**AMP-dependent synthetase/ligase domain-containing protein (VIT_12s0057g01270), Vitis vinifera**

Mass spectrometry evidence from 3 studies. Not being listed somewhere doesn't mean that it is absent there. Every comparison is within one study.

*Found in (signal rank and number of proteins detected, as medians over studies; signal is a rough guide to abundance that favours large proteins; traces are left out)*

berry skin; #130 of 1000 (1 study)
berry skin (Vitis vinifera with Vitis berlandieri with Vitis riparia); #240 of 1000 (1 study)
berry skin (Vitis vinifera with Vitis labrusca); #270 of 820 (1 study)
leaf petiole (Vitis vinifera with Grapevine red blotch virus); #1300 of 4000 (1 study)
young leaf; #1100 of 2400 (1 study)
young leaf (Vitis vinifera with Grapevine red blotch virus); #1100 of 2400 (1 study)
leaf (Vitis vinifera with Grapevine red blotch virus); #1600 of 3000 (1 study)
leaf petiole; #1900 of 3900 (1 study)
leaf; #1800 of 2900 (1 study)

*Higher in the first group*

berry mesocarp of Niagara Rosada grapevine | veraison vs pre-veraison | 2.3x (n=3)
berry mesocarp of Niagara Rosada grapevine | post-veraison vs pre-veraison | 1.9x (n=3)